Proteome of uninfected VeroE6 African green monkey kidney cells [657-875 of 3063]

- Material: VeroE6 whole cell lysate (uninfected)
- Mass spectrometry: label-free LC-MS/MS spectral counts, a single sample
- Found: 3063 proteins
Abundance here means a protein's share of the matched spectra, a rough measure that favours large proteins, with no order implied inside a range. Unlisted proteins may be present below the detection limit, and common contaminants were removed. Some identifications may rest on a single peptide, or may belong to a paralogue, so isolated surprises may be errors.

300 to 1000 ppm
PREDICTED voltage-dependent anion-selective channel protein 3 isoform X1 (XP_007960525.1); PREDICTED dnaJ homolog subfamily C member 9 (XP_007961263.1); PREDICTED 60S ribosomal protein L10-like (XP_007962250.1); PREDICTED nck-associated protein 1 isoform X1 (XP_007963752.1); PREDICTED 26S proteasome non-ATPase regulatory subunit 5 isoform X1 (XP_007966423.1); PREDICTED pyruvate carboxylase, mitochondrial isoform X1 (XP_007968141.1); PREDICTED S-adenosylmethionine synthase isoform type-2 (XP_007968217.1); PREDICTED integrin beta-2 isoform X1 (XP_007968400.1); PREDICTED 60S ribosomal protein L22-like 1 isoform X1 (XP_007970301.1); PREDICTED 60S ribosomal protein L17 (XP_007972250.1); PREDICTED methylcrotonoyl-CoA carboxylase beta chain, mitochondrial isoform X1 (XP_007973054.1); PREDICTED ras-related protein Rab-1B isoform X3 (XP_007975211.1); PREDICTED 60S ribosomal protein L5 isoform X1 (XP_007976135.1); PREDICTED heterochromatin protein 1-binding protein 3 isoform X1 (XP_007978367.1); PREDICTED TAR DNA-binding protein 43 (XP_007978776.1).
PREDICTED acylpyruvase FAHD1, mitochondrial (XP_007980033.1); PREDICTED calumenin isoform X1 (XP_007981043.1); PREDICTED aldo-keto reductase family 1 member B10 isoform X1 (XP_007981168.1); PREDICTED cytochrome b-c1 complex subunit 1, mitochondrial (XP_007982327.1); PREDICTED ubiquitin carboxyl-terminal hydrolase 7 isoform X1 (XP_007983500.1); PREDICTED calcyclin-binding protein isoform X1 (XP_007987612.1); PREDICTED protein unc-45 homolog A isoform X1 (XP_007988636.1); PREDICTED uncharacterized protein LOC103232373 (XP_007990505.1); PREDICTED lysine--tRNA ligase isoform X1 (XP_007992306.1); PREDICTED estradiol 17-beta-dehydrogenase 2 (XP_007992380.1); PREDICTED ubiquitin thioesterase OTUB1 (XP_007992591.1); PREDICTED guanidinoacetate N-methyltransferase isoform X2 (XP_007992795.1); PREDICTED 6-phosphogluconolactonase isoform X1 (XP_007993918.1); PREDICTED 26S proteasome non-ATPase regulatory subunit 8 (XP_007994872.1); PREDICTED symplekin isoform X1 (XP_007995449.1).
PREDICTED U4\U6 small nuclear ribonucleoprotein Prp31 (XP_007996167.1); PREDICTED catenin delta-1 isoform X1 (XP_007996208.1); PREDICTED SUMO-activating enzyme subunit 1 (XP_007996700.1); PREDICTED annexin A3 (XP_007997180.1); PREDICTED SWI\SNF-related matrix-associated actin-dependent regulator of chromatin subfamily A member 5 isoform X1 (XP_007998075.1); PREDICTED V-type proton ATPase subunit H isoform X1 (XP_007998821.1); PREDICTED ras-related protein Rab-2A isoform X1 (XP_007998909.1); PREDICTED protein scribble homolog isoform X1 (XP_008000025.1); PREDICTED cytochrome c1, heme protein, mitochondrial (XP_008000077.1); PREDICTED ras suppressor protein 1 isoform X1 (XP_008000563.1); PREDICTED presequence protease, mitochondrial (XP_008001022.1); PREDICTED surfeit locus protein 4 (XP_008003977.1); PREDICTED proteasome subunit alpha type-1 isoform X1 (XP_008004277.1); PREDICTED unconventional myosin-VI isoform X1 (XP_008004595.1); PREDICTED 60S ribosomal protein L23a (XP_008009018.1).
PREDICTED septin-9 isoform X5 (XP_008009786.1); PREDICTED rho GDP-dissociation inhibitor 1 isoform X2 (XP_008011470.1); PREDICTED glucosamine-6-phosphate isomerase 1 (XP_008012973.1); PREDICTED heterogeneous nuclear ribonucleoprotein A\B-like (XP_008013676.1); PREDICTED 60S ribosomal protein L18 (XP_008014743.1); PREDICTED WD repeat-containing protein 1 (XP_008016093.1); PREDICTED glycogen phosphorylase, brain form isoform X1 (XP_008017265.1); PREDICTED glycogen phosphorylase, brain form isoform X4 (XP_008017269.1); PREDICTED dolichyl-diphosphooligosaccharide--protein glycosyltransferase subunit STT3A (XP_008019581.1); PREDICTED 60S ribosomal protein L21 isoform X1 (XP_008019984.1).

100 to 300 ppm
cytochrome c oxidase subunit II (mitochondrion) (AOR40676.1); nascent polypeptide-associated complex subunit alpha (NP_001317192.1); PREDICTED retinoblastoma-associated protein (XP_007958572.1); PREDICTED suppressor of G2 allele of SKP1 homolog isoform X1 (XP_007958690.1); PREDICTED coiled-coil domain-containing protein 168 (XP_007959017.1); PREDICTED activated RNA polymerase II transcriptional coactivator p15 (XP_007959493.1); PREDICTED cell cycle and apoptosis regulator protein 2 isoform X1 (XP_007960095.1); PREDICTED dihydropyrimidinase-related protein 2 isoform X1 (XP_007960168.1); PREDICTED annexin A11 (XP_007960987.1); PREDICTED phenazine biosynthesis-like domain-containing protein isoform X1 (XP_007961460.1); PREDICTED insulin-degrading enzyme isoform X1 (XP_007961752.1); PREDICTED RRP12-like protein (XP_007961940.1); PREDICTED LOW QUALITY PROTEIN canalicular multispecific organic anion transporter 1 (XP_007962005.1); PREDICTED protein RRP5 homolog isoform X1 (XP_007962202.1); PREDICTED structural maintenance of chromosomes protein 3 (XP_007962269.1); PREDICTED glutaredoxin-3 (XP_007962635.1); PREDICTED D-dopachrome decarboxylase (XP_007963230.1); PREDICTED titin isoform X1 (XP_007963667.1); PREDICTED basic leucine zipper and W2 domain-containing protein 1 isoform X1 (XP_007963986.1); PREDICTED NADH-ubiquinone oxidoreductase 75 kDa subunit, mitochondrial isoform X1 (XP_007964162.1); PREDICTED coronin-1B (XP_007964263.1); PREDICTED 39S ribosomal protein L39, mitochondrial isoform X9 (XP_007964492.1); PREDICTED condensin complex subunit 1 isoform X1 (XP_007965534.1).
PREDICTED histone H2A.J (XP_007965932.1); PREDICTED serine-threonine kinase receptor-associated protein (XP_007965964.1); PREDICTED ras-related protein Rab-14 (XP_007966402.1); PREDICTED GTPAMP phosphotransferase AK3, mitochondrial isoform X1 (XP_007967536.1); PREDICTED splicing factor U2AF 35 kDa subunit isoform X1 (XP_007967567.1); PREDICTED periodic tryptophan protein 2 homolog isoform X1 (XP_007967856.1); PREDICTED serine protease HTRA2, mitochondrial isoform X1 (XP_007968306.1); PREDICTED UTP--glucose-1-phosphate uridylyltransferase isoform X1 (XP_007968649.1); PREDICTED polyribonucleotide nucleotidyltransferase 1, mitochondrial isoform X1 (XP_007968753.1); PREDICTED ribokinase isoform X1 (XP_007969271.1); PREDICTED protein phosphatase 1G (XP_007969316.1); PREDICTED 3-ketoacyl-CoA thiolase, peroxisomal (XP_007969955.1); PREDICTED collagen alpha-1(XVIII) chain (XP_007970128.1); PREDICTED exportin-5 isoform X1 (XP_007970634.1); PREDICTED serine\threonine-protein phosphatase 2A 56 kDa regulatory subunit delta isoform (XP_007970714.1); PREDICTED AFG3-like protein 2 (XP_007972903.1); PREDICTED transportin-1 isoform X2 (XP_007973170.1); PREDICTED transcription factor BTF3 isoform X1 (XP_007973352.1); PREDICTED gamma-glutamyltranspeptidase 1 isoform X1 (XP_007973366.1); PREDICTED protein NipSnap homolog 1 isoform X1 (XP_007973538.1); PREDICTED target of Myb protein 1 isoform X1 (XP_007973785.1); PREDICTED sorting and assembly machinery component 50 homolog (XP_007974229.1); PREDICTED lipase maturation factor 2 (XP_007974446.1).
PREDICTED NAD(P)H-hydrate epimerase (XP_007974930.1); PREDICTED 28S ribosomal protein S29, mitochondrial isoform X1 (XP_007975020.1); PREDICTED dihydrofolate reductase isoform X3 (XP_007975037.1); PREDICTED protein S100-A11 (XP_007975337.1); PREDICTED proteasome subunit alpha type-5 isoform X1 (XP_007975894.1); PREDICTED LOW QUALITY PROTEIN calcium-binding mitochondrial carrier protein SCaMC-1-like (XP_007975960.1); PREDICTED ATP-binding cassette sub-family D member 3 isoform X1 (XP_007976092.1); PREDICTED nuclease-sensitive element-binding protein 1 isoform X1 (XP_007977339.1); PREDICTED KH domain-containing, RNA-binding, signal transduction-associated protein 1 (XP_007977803.1); PREDICTED regulator of chromosome condensation isoform X1 (XP_007977957.1); PREDICTED 60S ribosomal protein L11 (XP_007978264.1); PREDICTED protein RCC2 (XP_007978503.1); PREDICTED leucine-rich repeat-containing protein 47 (XP_007979034.1); PREDICTED guanine nucleotide-binding protein G(I)\G(S)\G(T) subunit beta-1 (XP_007979140.1); PREDICTED procollagen-lysine,2-oxoglutarate 5-dioxygenase 1 (XP_007979396.1); PREDICTED ATPase family AAA domain-containing protein 3A (XP_007979405.1); PREDICTED transmembrane glycoprotein NMB (XP_007980080.1); PREDICTED replication protein A 14 kDa subunit (XP_007980256.1); PREDICTED lanosterol 14-alpha demethylase isoform X1 (XP_007980382.1); PREDICTED guanine nucleotide-binding protein G(i) subunit alpha-1 isoform X1 (XP_007980565.1); PREDICTED laminin subunit beta-1 (XP_007980754.1); PREDICTED bisphosphoglycerate mutase (XP_007981179.1); PREDICTED acylamino-acid-releasing enzyme (XP_007982436.1).
PREDICTED uridine 5'-monophosphate synthase (XP_007983739.1); PREDICTED ribosomal L1 domain-containing protein 1-like (XP_007984149.1); PREDICTED 60S ribosomal protein L24 (XP_007984155.1); PREDICTED ribosomal L1 domain-containing protein 1 (XP_007984160.1); PREDICTED oxygen-dependent coproporphyrinogen-III oxidase, mitochondrial (XP_007984284.1); PREDICTED 1,4-alpha-glucan-branching enzyme (XP_007984368.1); PREDICTED ERO1-like protein alpha isoform X1 (XP_007984888.1); PREDICTED methylmalonate-semialdehyde dehydrogenase [acylating], mitochondrial (XP_007985438.1); PREDICTED dihydrolipoyllysine-residue succinyltransferase component of 2-oxoglutarate dehydrogenase complex, mitochondrial (XP_007985476.1); PREDICTED 60 kDa SS-A\Ro ribonucleoprotein (XP_007987306.1); PREDICTED pyruvate dehydrogenase E1 component subunit alpha, somatic form, mitochondrial isoform X1 (XP_007989408.1); PREDICTED translocon-associated protein subunit delta (XP_007991277.1); PREDICTED host cell factor 1 isoform X1 (XP_007991311.1); PREDICTED H\ACA ribonucleoprotein complex subunit 4 (XP_007991371.1); PREDICTED CCR4-NOT transcription complex subunit 1 isoform X1 (XP_007991724.1); PREDICTED alanine--tRNA ligase, cytoplasmic (XP_007991840.1); PREDICTED AP-1 complex subunit gamma-1 isoform X1 (XP_007991938.1); PREDICTED cold-inducible RNA-binding protein isoform X2 (XP_007992780.1); PREDICTED AP-3 complex subunit delta-1 (XP_007992896.1); PREDICTED thimet oligopeptidase (XP_007992915.1); PREDICTED mitochondrial import inner membrane translocase subunit TIM44 (XP_007993298.1); PREDICTED glucosidase 2 subunit beta isoform X1 (XP_007993507.1); PREDICTED ATPase ASNA1 (XP_007993609.1).
PREDICTED inositol-3-phosphate synthase 1 (XP_007993996.1); PREDICTED coatomer subunit epsilon (XP_007994034.1); PREDICTED platelet-activating factor acetylhydrolase IB subunit gamma (XP_007995176.1); PREDICTED calmodulin (XP_007995490.1); PREDICTED apoptosis regulator BAX isoform X1 (XP_007995667.1); PREDICTED aldehyde dehydrogenase family 16 member A1 (XP_007995750.1); PREDICTED DNA polymerase delta catalytic subunit isoform X1 (XP_007995836.1); PREDICTED electron transfer flavoprotein subunit beta (XP_007995961.1); PREDICTED LOW QUALITY PROTEIN mitochondrial import inner membrane translocase subunit TIM50 (XP_007996682.1); PREDICTED protein transport protein Sec31A isoform X1 (XP_007997252.1); PREDICTED LOW QUALITY PROTEIN 3-hydroxybutyrate dehydrogenase type 2 (XP_007997616.1); PREDICTED ADP\ATP translocase 1 (XP_007998609.1); PREDICTED ribonuclease UK114 (XP_007999371.1); PREDICTED eukaryotic translation initiation factor 3 subunit H (XP_007999597.1); PREDICTED WASH complex subunit strumpellin (XP_007999709.1); PREDICTED 60S ribosomal protein L8 (XP_008000192.1); PREDICTED phosphotriesterase-related protein isoform X1 (XP_008000568.1); PREDICTED probable ATP-dependent RNA helicase DDX23 (XP_008001273.1); PREDICTED ADP-ribosylation factor-like protein 1 (XP_008002589.1); PREDICTED cytoskeleton-associated protein 4 (XP_008002709.1); PREDICTED 60S ribosomal protein L6 (XP_008003590.1); PREDICTED dipeptidyl peptidase 2 isoform X1 (XP_008003713.1); PREDICTED trophoblast glycoprotein (XP_008004632.1).
PREDICTED eukaryotic translation initiation factor 4 gamma 2 (XP_008004943.1); PREDICTED LOW QUALITY PROTEIN histone deacetylase 2 (XP_008005472.1); PREDICTED sorting nexin-3 (XP_008005602.1); PREDICTED GMP synthase [glutamine-hydrolyzing] isoform X1 (XP_008006813.1); PREDICTED 28S ribosomal protein S22, mitochondrial isoform X1 (XP_008007119.1); PREDICTED dnaJ homolog subfamily C member 13 isoform X1 (XP_008007307.1); PREDICTED dolichyl-diphosphooligosaccharide--protein glycosyltransferase subunit STT3B (XP_008007548.1); PREDICTED replication factor C subunit 4 isoform X1 (XP_008007671.1); PREDICTED adapter molecule crk isoform X1 (XP_008007995.1); PREDICTED serine hydroxymethyltransferase, cytosolic isoform X1 (XP_008008773.1); PREDICTED replication protein A 70 kDa DNA-binding subunit (XP_008008883.1); PREDICTED flotillin-2 isoform X1 (XP_008009035.1); PREDICTED NADPHadrenodoxin oxidoreductase, mitochondrial isoform X1 (XP_008010004.1); PREDICTED 60S ribosomal protein L38 isoform X1 (XP_008010094.1); PREDICTED importin subunit alpha-1 (XP_008010198.1); PREDICTED 60S ribosomal protein L27 (XP_008010743.1); PREDICTED vacuolar protein-sorting-associated protein 25 (XP_008010781.1); PREDICTED peptidyl-prolyl cis-trans isomerase FKBP10 isoform X1 (XP_008010885.1); PREDICTED guanine nucleotide-binding protein G(s) subunit alpha isoforms XLas isoform X1 (XP_008010976.1); PREDICTED pyridoxine-5'-phosphate oxidase isoform X1 (XP_008011161.1); PREDICTED vesicle-associated membrane protein-associated protein B\C isoform X1 (XP_008011184.1); PREDICTED lysosomal alpha-glucosidase isoform X1 (XP_008011357.1); PREDICTED 39S ribosomal protein L12, mitochondrial (XP_008011450.1).
PREDICTED mitochondrial dicarboxylate carrier isoform X1 (XP_008011451.1); PREDICTED cytochrome c-like (XP_008012095.1); PREDICTED protein ERGIC-53 isoform X1 (XP_008012104.1); PREDICTED nuclear factor of activated T-cells, cytoplasmic 2 isoform X1 (XP_008012157.1); PREDICTED probable histidine--tRNA ligase, mitochondrial isoform X1 (XP_008012896.1); PREDICTED protein diaphanous homolog 1 isoform X1 (XP_008012928.1); PREDICTED 40S ribosomal protein S14 isoform X2 (XP_008013196.1); PREDICTED 60S ribosomal protein L3-like (XP_008013350.1); PREDICTED drebrin isoform X1 (XP_008013628.1); PREDICTED proteasome subunit alpha type-4 isoform X1 (XP_008013903.1); PREDICTED isocitrate dehydrogenase (XP_008013919.1); PREDICTED reticulocalbin-2 (XP_008013952.1); PREDICTED tropomodulin-3 isoform X1 (XP_008014784.1); PREDICTED signal recognition particle 14 kDa protein (XP_008015269.1); PREDICTED OCIA domain-containing protein 2 isoform X1 (XP_008015622.1); PREDICTED argininosuccinate lyase (XP_008016445.1); PREDICTED LOW QUALITY PROTEIN long-chain-fatty-acid--CoA ligase 4-like (XP_008016561.1); PREDICTED 14-3-3 protein gamma (XP_008016595.1); PREDICTED adipocyte plasma membrane-associated protein isoform X1 (XP_008017276.1); PREDICTED malignant T-cell-amplified sequence 1 isoform X1 (XP_008017656.1); PREDICTED ribonucleoside-diphosphate reductase large subunit isoform X1 (XP_008018141.1); PREDICTED phosphatidylinositol-binding clathrin assembly protein isoform X1 (XP_008018608.1); PREDICTED superoxide dismutase (XP_008018672.1).
PREDICTED ATP synthase subunit g, mitochondrial (XP_008019254.1); PREDICTED RNA-binding protein Raly isoform X1 (XP_008019412.1); PREDICTED pre-mRNA-processing factor 6 (XP_008019876.1).